Homo sapiens AKR1B1 Aldo-keto reductase family 1 member B1 (entries 1 to 245 of 1225)

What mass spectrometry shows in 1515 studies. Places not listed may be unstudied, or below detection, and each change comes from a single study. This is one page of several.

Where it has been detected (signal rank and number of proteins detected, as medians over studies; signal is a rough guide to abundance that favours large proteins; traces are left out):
adrenal medulla | rank 5 of 2400 (1 study)
2-cell embryo | rank 8 of 6100 (1 study)
adrenal gland | rank 9 of 6300 (3 studies, 4 to 34)
germinal vesicle oocytes | rank 10 of 6000 (1 study)
UMRC-2 cells | rank 13 of 2400 (1 study)
placenta barrier model | rank 24 of 7000 (1 study)
A549 cells (Homo sapiens with Influenza B virus) | rank 26 of 5300 (1 study)
A-498 cells | rank 26 of 5300 (2 studies, 17 to 36)
SiHa cells (Homo sapiens with Human papillomavirus type 16) | rank 23 of 3900 (1 study)
blastocyst | rank 28 of 5800 (1 study)
U-87 MG cells | rank 28 of 5200 (4 studies, 10 to 120)
pericytes | rank 31 of 6500 (1 study)
A549 cells (Homo sapiens with Influenza A virus) | rank 35 of 7100 (4 studies, 20 to 80)
ACHN cells | rank 25 of 3400 (1 study)
OECM-1 cells | rank 39 of 6700 (1 study)
Caki-2 cells | rank 26 of 2100 (2 studies, 25 to 26)
NCI-H1975 cells | rank 42 of 5500 (2 studies, 40 to 43)
QH cells | rank 34 of 3500 (1 study)
HCCLM3 cells | rank 45 of 5800 (1 study)
A549 cells | rank 47 of 6200 (33 studies, middle half 30 to 94)
pericytes (Homo sapiens with Human immunodeficiency virus 1 with Severe acute respiratory syndrome coronavirus 2) | rank 49 of 6500 (1 study)
RCC4 cells | rank 51 of 6300 (1 study)
A549-ACE2 cells (Homo sapiens with Severe acute respiratory syndrome-related coronavirus) | rank 53 of 5700 (1 study)
pericytes (Homo sapiens with Severe acute respiratory syndrome coronavirus 2) | rank 60 of 6500 (1 study)
Caki-1 cells | rank 35 of 2200 (3 studies, 7 to 53)
oocytes | rank 34 of 1900 (1 study)
HMy2.C1R cells | rank 69 of 7700 (1 study)
HK-2 cells (Homo sapiens with Severe acute respiratory syndrome coronavirus 2) | rank 52 of 4300 (1 study)
OVSAHO cells | rank 56 of 5000 (1 study)
podocytes | rank 41 of 2700 (2 studies, 21 to 61)
A549 cells (Homo sapiens with Severe acute respiratory syndrome coronavirus 2) | rank 52 of 4100 (4 studies, 30 to 74)
HCA2 fibroblasts | rank 39 of 2000 (1 study)
NCI-H838 cells | rank 51 of 3100 (1 study)
anterior lens capsule | rank 71 of 5500 (1 study)
RPTEC/TERT1 cells | rank 58 of 3300 (2 studies, 54 to 62)
786-O cells | rank 24 of 550 (3 studies, 11 to 120)
HUVEC-CS cells | rank 81 of 5900 (1 study)
A549 cells (Homo sapiens with Simian adenovirus Y25 with Severe acute respiratory syndrome coronavirus 2) | rank 88 of 6400 (1 study)
KKU-100 cells | rank 14 of 130 (1 study)
lens | rank 37 of 880 (2 studies, 35 to 39)
BT-20 cells | rank 98 of 6000 (2 studies, 15 to 180)
KCNR cells | rank 120 of 8700 (1 study)
SUM159PT cells | rank 96 of 5600 (6 studies, 32 to 830)
kidney tubular epithelial cells | rank 120 of 9200 (1 study)
HCC1937 cells | rank 82 of 4100 (1 study)
H1792 cells | rank 70 of 2900 (1 study)
JHOC-5 cells | rank 110 of 6900 (2 studies, 61 to 170)
A549-ACE2 cells (Homo sapiens with Severe acute respiratory syndrome coronavirus 2) | rank 100 of 5700 (3 studies, 55 to 230)
iPSC-derived microglia | rank 98 of 4800 (4 studies, 68 to 160)
microglia | rank 120 of 7200 (1 study)
GAMG cells | rank 120 of 7000 (2 studies, 120 to 130)
NCI-H2030 cells | rank 110 of 5600 (2 studies, 100 to 120)
MAST109 cells | rank 150 of 8700 (1 study)
A549-ACE2 cells | rank 120 of 5700 (3 studies, 62 to 210)
HFF-1 cells (Homo sapiens with Monkeypox virus) | rank 87 of 3000 (1 study)
cultured adipocytes | rank 120 of 6000 (1 study)
KURAMOCHI cells | rank 120 of 5100 (1 study)
A549 cells (Homo sapiens with Human adenovirus C serotype 5) | rank 120 of 5600 (1 study)
BJ-5ta cells | rank 130 of 6400 (1 study)
U251 cells | rank 120 of 5400 (3 studies, 120 to 300)
PNT1A cells | rank 120 of 5300 (1 study)
cytotrophoblast progenitor cells | rank 92 of 2900 (1 study)
cervical squamous cell carcinoma cells | rank 140 of 6300 (1 study)
naive T cells | rank 130 of 5400 (1 study)
choroid plexus organoids | rank 140 of 6300 (1 study)
CaOV3 cells | rank 130 of 5000 (1 study)
hCMEC/D3 cells | rank 140 of 5500 (2 studies, 130 to 160)
SW1710 cells | rank 99 of 2500 (1 study)
SKOV3-IP1 cells | rank 160 of 6300 (1 study)
soleus muscle | rank 140 of 4700 (2 studies, 100 to 170)
WI-38 cells | rank 100 of 2500 (1 study)
adipose tissue mast cells | rank 110 of 3000 (1 study)
Mast97 cells | rank 190 of 8700 (1 study)
3D bone model | rank 120 of 3300 (1 study)
intrahepatic cholangiocarcinoma cell lines | rank 110 of 2700 (1 study)
SiHa cells | rank 80 of 1400 (1 study)
tumor pericytes | rank 160 of 5600 (1 study)
SK-N-SH cells (Homo sapiens with Severe acute respiratory syndrome coronavirus 2) | rank 150 of 4600 (1 study)
stem cell-derived cerebral organoids | rank 160 of 5600 (1 study)
hTERT-BJ-5ta fibroblasts | rank 100 of 2300 (1 study)
melanoma | rank 190 of 7300 (3 studies, 24 to 640)
iPSC-derived dopaminergic neurons | rank 200 of 8800 (1 study)
SH-SY5Y cells | rank 190 of 7100 (16 studies, middle half 160 to 250)
skin mast cells | rank 120 of 2900 (1 study)
A549-hACE2 cells | rank 200 of 6700 (1 study)
glioblastoma stem cells | rank 140 of 3400 (1 study)
SNU-387 cells | rank 190 of 6300 (2 studies, 140 to 240)
type 2 skeletal muscle fibers | rank 110 of 1900 (1 study)
LGG275 astrocytoma cells | rank 180 of 5300 (1 study)
H226 cells | rank 140 of 3100 (1 study)
right ventricle myocardium | rank 130 of 2600 (1 study)
medulloblastoma tumor | rank 230 of 8300 (1 study)
iPSC-derived myoblasts | rank 190 of 5700 (1 study)
memory T cells | rank 190 of 5500 (1 study)
patient-derived glioblastoma cells | rank 160 of 4100 (1 study)
COR-L24 cells | rank 240 of 8500 (1 study)
left atrium | rank 190 of 5300 (1 study)
A549-hACE2 cells (Homo sapiens with Severe acute respiratory syndrome coronavirus 2) | rank 210 of 6700 (1 study)
trophoblast stem cells | rank 190 of 5200 (2 studies, 110 to 270)
ovarian clear cell carcinoma cells | rank 220 of 6100 (1 study)
olfactory bulb | rank 150 of 3000 (2 studies, 150 to 160)
H1944 cells | rank 140 of 2700 (1 study)
mesangial cells | rank 230 of 6800 (1 study)
293T cells (Homo sapiens with Severe acute respiratory syndrome coronavirus 2) | rank 250 of 7600 (1 study)
MDA-MB-436 cells | rank 120 of 1600 (1 study)
LX-2 cells | rank 250 of 7300 (2 studies, 120 to 370)
skeletal muscle | rank 130 of 2100 (17 studies, middle half 110 to 170)
cardiac fibroblasts | rank 160 of 3200 (2 studies, 72 to 260)
type 1 skeletal muscle fibers | rank 130 of 1900 (1 study)
renal proximal tubular epithelial cells (Homo sapiens with BK polyomavirus) | rank 250 of 7500 (1 study)
stem cell-derived cardiomyocyte aggregates | rank 180 of 4000 (1 study)
liver microtissues | rank 110 of 1300 (1 study)
Huh1 cells | rank 230 of 5900 (2 studies, 220 to 240)
medulloblastoma | rank 270 of 7700 (2 studies, 220 to 320)
Merkel cell carcinoma xenograft tumor (Homo sapiens with Mus musculus) | rank 310 of 11000 (1 study)
brainstem | rank 190 of 4000 (1 study)
RMG-1 cells | rank 160 of 2500 (1 study)
seminal plasma | rank 86 of 780 (1 study)
seminal vesicle | rank 130 of 1800 (1 study)
cardiac organoids | rank 230 of 5200 (2 studies, 190 to 260)
dental pulp stem cells | rank 210 of 4400 (1 study)
renal proximal tubular epithelial cells | rank 280 of 7500 (1 study)
ACH-3P cells | rank 160 of 2600 (1 study)
dermal interstitial fluid | rank 120 of 1300 (1 study)
olfactory neuroepithelial cells | rank 170 of 2900 (1 study)
PSN1 cells | rank 310 of 8900 (1 study)
brain | rank 230 of 4700 (5 studies, 110 to 530)
granulosa cells | rank 210 of 4000 (4 studies, 86 to 610)
telencephalic organoids | rank 260 of 5900 (1 study)
neural progenitor cells | rank 260 of 5700 (5 studies, 200 to 720)
muscle-tendon tissue | rank 190 of 3000 (1 study)
DKFZ-BT66 cells | rank 260 of 5700 (1 study)
menstrual blood-derived mesenchymal stem cells | rank 120 of 1300 (1 study)
JeKo-1 cells | rank 260 of 5500 (1 study)
myocardium | rank 190 of 2800 (1 study)
lung adenocarcinoma cells | rank 260 of 5600 (3 studies, 110 to 400)
IMR-32 cells | rank 200 of 3200 (1 study)
293T cells | rank 260 of 5400 (2 studies, 250 to 260)
urothelial tumor cells | rank 220 of 3700 (1 study)
HPNE cells | rank 250 of 4900 (1 study)
interventricular septum | rank 260 of 5400 (1 study)
2102Ep cells | rank 200 of 3200 (1 study)
myospheres | rank 180 of 2500 (1 study)
left ventricle myocardium | rank 190 of 2700 (2 studies, 110 to 270)
BE(2)-C cells | rank 270 of 5400 (2 studies, 160 to 370)
low-grade serous ovarian carcinoma cell lines | rank 270 of 5500 (1 study)
pancreatic neuroendocrine neoplasm | rank 310 of 7000 (1 study)
RS4;11 cells | rank 280 of 5800 (1 study)
HFF-1 cells (Homo sapiens with Human betaherpesvirus 5) | rank 260 of 5100 (1 study)
OVCAR-8 cells | rank 240 of 4100 (2 studies, 120 to 370)
paraganglioma | rank 220 of 3500 (1 study)
skeletal muscle fibers | rank 180 of 2200 (7 studies, 130 to 840)
naive B cells | rank 220 of 3300 (2 studies, 200 to 240)
EA.hy926 cells | rank 340 of 7900 (2 studies, 71 to 610)
induced neurons | rank 300 of 5900 (5 studies, 120 to 3600)
cortical plate | rank 200 of 2600 (1 study)
Hs68 cells | rank 130 of 1200 (1 study)
SK-N-BE(2) cells | rank 310 of 6600 (2 studies, 270 to 350)
glioma stem cells | rank 320 of 7000 (3 studies, 240 to 340)
valve interstitial cells | rank 340 of 7600 (1 study)
epithelial cells | rank 210 of 2900 (1 study)
semen | rank 140 of 1300 (2 studies, 120 to 160)
placenta | rank 160 of 1600 (3 studies, 100 to 160)
neural stem cell spheroids | rank 200 of 2600 (1 study)
cardiac endothelial cells | rank 360 of 8400 (1 study)
iPSC-derived macrophages | rank 270 of 4500 (4 studies, 120 to 1200)
iPSC-derived midbrain dopaminergic neurons | rank 330 of 6800 (2 studies, 110 to 550)
BLM cells | rank 350 of 7700 (1 study)
urothelial tumoroids | rank 250 of 3800 (1 study)
SCC13 cells | rank 270 of 4400 (1 study)
lung microvascular endothelial cells | rank 280 of 4600 (1 study)
H1299 cells | rank 350 of 7300 (3 studies, 340 to 1300)
left ventricle | rank 290 of 5000 (5 studies, 160 to 520)
astrocytes | rank 260 of 4000 (3 studies, 210 to 960)
glioblastoma cells | rank 250 of 3600 (7 studies, 68 to 640)
mobilized peripheral blood CD34+ cells | rank 380 of 8300 (1 study)
substantia nigra | rank 240 of 3200 (4 studies, 140 to 510)
skeletal muscle myotubes | rank 250 of 3400 (2 studies, 140 to 350)
aortic valve | rank 260 of 3800 (1 study)
right atrium | rank 310 of 5200 (2 studies, 240 to 370)
placental villi (Homo sapiens with Zika virus) | rank 240 of 3200 (1 study)
white matter | rank 220 of 2600 (5 studies, 210 to 360)
A431 cells | rank 340 of 6200 (4 studies, 240 to 640)
foreskin fibroblasts | rank 240 of 3000 (3 studies, 99 to 1700)
KGN cells | rank 280 of 4100 (3 studies, 180 to 480)
gingival fibroblasts (Homo sapiens with Human alphaherpesvirus 1) | rank 310 of 5200 (1 study)
MRC-5 cells | rank 260 of 3500 (3 studies, 170 to 670)
OPM-2 cells | rank 390 of 8100 (1 study)
iPSC-derived neurons | rank 360 of 6800 (6 studies, 170 to 1100)
aortic endothelial cells | rank 340 of 6100 (2 studies, 300 to 380)
carotid artery | rank 200 of 2200 (1 study)
synovial fibroblasts | rank 250 of 3200 (2 studies, 170 to 330)
SEM cells | rank 400 of 8100 (1 study)
medulla oblongata | rank 240 of 2900 (1 study)
UPMD2 cells | rank 250 of 3200 (1 study)
A2780 cells | rank 390 of 7300 (3 studies, 260 to 870)
SK-N-SH cells | rank 260 of 3300 (1 study)
SK-N-SH cells (Homo sapiens with West Nile virus) | rank 260 of 3200 (1 study)
VL-17A cells | rank 360 of 6100 (1 study)
LUHMES cells | rank 320 of 4700 (2 studies)
cancer-associated fibroblasts | rank 380 of 6700 (2 studies, 110 to 650)
Flp-In 293 cells | rank 410 of 7700 (1 study)
CD34+ hematopoietic stem/progenitor cells | rank 390 of 7000 (1 study)
SK-N-SH cells (Homo sapiens with Japanese encephalitis virus) | rank 260 of 3200 (1 study)
MKL-1 cells (Homo sapiens with Merkel cell polyomavirus) | rank 300 of 3900 (1 study)
differentiated neurons | rank 270 of 3200 (1 study)
HFF-1 cells | rank 320 of 4700 (4 studies, 89 to 710)
TT cells | rank 430 of 8100 (1 study)
testicular peritubular cells | rank 240 of 2600 (2 studies)
endometrium | rank 300 of 4000 (1 study)
LS180 cells | rank 500 of 11000 (1 study)
MM.1S cells | rank 360 of 5600 (8 studies, middle half 240 to 630)
HK-2 cells | rank 330 of 4600 (2 studies, 41 to 610)
osteosarcoma cells | rank 410 of 7100 (1 study)
CD4+CCR6+ T cells | rank 340 of 5000 (1 study)
coronary artery smooth muscle cells | rank 300 of 3600 (2 studies, 270 to 320)
LN-229 cells | rank 220 of 2000 (2 studies, 70 to 370)
articular chondrocytes | rank 310 of 4000 (2 studies, 200 to 420)
OV81.2 cells | rank 420 of 7200 (1 study)
giant cell tumor of bone cells | rank 420 of 7000 (1 study)
trigeminal ganglion | rank 240 of 2300 (1 study)
BeWo b30 cells | rank 320 of 4000 (1 study)
A375R cells | rank 380 of 5600 (1 study)
ChiPS4 cells | rank 310 of 3900 (1 study)
premotor cortex | rank 300 of 3700 (1 study)
DU145 cells | rank 400 of 6200 (2 studies, 350 to 440)
LN-18 cells | rank 240 of 2300 (1 study)
brain organoids (Homo sapiens with Oropouche virus) | rank 370 of 5200 (1 study)
SF188 cells | rank 270 of 2800 (1 study)
SK-MEL-2 cells | rank 410 of 6600 (1 study)
SK-OV-3 cells | rank 340 of 4400 (4 studies, 83 to 690)
low-grade serous ovarian cancer cells | rank 300 of 3400 (1 study)
iPSC-derived podocytes | rank 300 of 3400 (1 study)
chronic lymphocytic leukemia cells | rank 320 of 3800 (3 studies, 190 to 360)
placental villi | rank 300 of 3200 (1 study)
brain endothelial cells | rank 480 of 8500 (1 study)
Purkinje cells | rank 300 of 3400 (1 study)
umbilical cord blood | rank 240 of 2200 (1 study)
circulating osteoprogenitor cells | rank 280 of 2900 (1 study)
coronary artery endothelial cells | rank 330 of 3900 (4 studies, 110 to 420)
AGS cells | rank 380 of 5300 (3 studies, 340 to 460)
HEK293 Flp-In cells | rank 480 of 8400 (1 study)
double-positive cells | rank 400 of 5800 (1 study)
MFM223 and MDA-MB-231 cells | rank 440 of 6900 (1 study)
SK-N-BE(2) cells (Homo sapiens with Human alphaherpesvirus 3) | rank 400 of 5600 (1 study)